Title: Arabidopsis thaliana Ricin B-like lectin EULS3 (EULS3)

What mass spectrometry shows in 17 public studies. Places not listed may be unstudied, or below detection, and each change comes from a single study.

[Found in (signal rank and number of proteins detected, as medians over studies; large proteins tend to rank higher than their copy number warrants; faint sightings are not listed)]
- cultured cells	#880 of 3100 (2 studies, 640 to 1100)
- root	#2100 of 7100 (4 studies, 1700 to 2300)
- leaf epidermis	#1700 of 3700 (1 study)
- leaf epidermis (Arabidopsis thaliana with Fusarium graminearum)	#2100 of 3600 (1 study)
- seedling	#3000 of 5000 (5 studies, 1400 to 3900)
- cell suspension culture	#3100 of 4800 (1 study)
- whole plant	#4800 of 10000 (1 study)

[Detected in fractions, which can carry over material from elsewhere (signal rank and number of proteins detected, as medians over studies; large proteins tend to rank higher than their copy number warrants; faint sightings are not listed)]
- cultured cells, clathrin-coated vesicles	#1000 of 3400 (1 study)

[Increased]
- snap33-1 mutant vs wild type, in 12-day-old Arabidopsis thaliana seedlings: 1.9× (n=3)
- nitrogen starvation vs control with nitrogen, in atg5 knockout, in Arabidopsis thaliana plants: 52× (n=4)
- nitrogen starvation vs control with nitrogen, in atg7 knockout, in Arabidopsis thaliana plants: 8.2× (n=4)
- nitrogen starvation vs control with nitrogen, in atg8 nine-gene mutant, in Arabidopsis thaliana plants: 3× (n=4)

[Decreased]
- 10 mM KNO3 vs 1 mM KNO3, in Col-0 wild type, in roots of 11-day-old Arabidopsis thaliana seedlings: 1.8× (n=4)